Mus musculus Abhd17a, Alpha/beta hydrolase domain-containing protein 17A

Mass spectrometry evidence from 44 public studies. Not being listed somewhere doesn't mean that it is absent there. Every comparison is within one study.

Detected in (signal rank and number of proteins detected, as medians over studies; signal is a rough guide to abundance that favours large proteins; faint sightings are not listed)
cortex [no. 2100 of 6700 (1 study)]
dentate gyrus [no. 2400 of 4700 (1 study)]
cerebral cortex [no. 3300 of 7100 (4 studies, 2200 to 5000)]
MIN6 cells [no. 3600 of 8300 (1 study)]
lung [no. 4100 of 9700 (1 study)]
hypothalamus [no. 3600 of 6700 (2 studies, 3500 to 3600)]
nucleus pulposus [no. 2800 of 4300 (1 study)]
hippocampus [no. 3600 of 6600 (7 studies, 2300 to 5000)]
colon [no. 4400 of 9400 (2 studies, 3100 to 5700)]
cerebellum [no. 3900 of 6600 (3 studies, 2600 to 4700)]
striatum [no. 4100 of 7200 (2 studies, 3500 to 4600)]
kidney [no. 4000 of 6800 (1 study)]
thalamus [no. 4900 of 8800 (1 study)]
brain [no. 4900 of 7500 (7 studies, 2900 to 6500)]
stomach [no. 5100 of 7700 (1 study)]
liver [no. 5500 of 8600 (4 studies, 4200 to 5800)]
spinal cord macrophages [no. 5500 of 8400 (1 study)]
kidney glomerulus [no. 5700 of 8800 (1 study)]
primary neurons [no. 6000 of 9200 (1 study)]
testis [no. 6000 of 8600 (3 studies, 5000 to 7300)]

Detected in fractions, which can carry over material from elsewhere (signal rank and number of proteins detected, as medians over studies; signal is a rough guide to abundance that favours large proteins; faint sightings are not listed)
brain, extracellular vesicles [no. 280 of 3700 (1 study)]
striatum synaptosomes, synaptosomes [no. 360 of 2500 (1 study)]

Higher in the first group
cultured primary mouse mast cells; IL-4 and IL-33 vs untreated: 2× (n=4)
cultured primary mouse mast cells; IgE, IL-4 and IL-33 vs untreated: 1.9× (n=4)
sorted male germ cells from mouse testis; zygotene vs leptotene spermatocytes: 2.2× (n=3)
sorted male germ cells from mouse testis; early diplotene vs late pachytene spermatocytes: 2.6× (n=3)

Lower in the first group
primary B cells from mouse lymph nodes; activated vs naive: quantified only in Naive (n=3)
CD19+ B cells sorted from lymph nodes of adult C57BL/6 mice; LPS and IL-4 (24 h) vs naive: 2.8× (n=3)
B cells purified from lymph nodes of adult C57BL/6 mice; anti-CD40 (40 h) vs naive: 3.4× (n=3)
B cells purified from lymph nodes of adult C57BL/6 mice; anti-CD40 + IL-4 (40 h) vs naive: 2.4× (n=3)
B cells purified from lymph nodes of adult C57BL/6 mice; anti-IgM (40 h) vs naive: 19× (n=3)
B cells purified from lymph nodes of adult C57BL/6 mice; anti-IgM + anti-CD40 (40 h) vs naive: quantified only in naive (n=3); this study has 2 more such comparisons

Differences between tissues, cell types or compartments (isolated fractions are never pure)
Mus musculus; brain capillary fraction vs whole brain lysate: 2.3× higher (n=4)
Mus musculus T-cell blasts; exosomes vs parental cell lysate: 12× higher (n=3)
Mus musculus T-cell blasts; TIS vs parental cell lysate: 12× higher (n=3)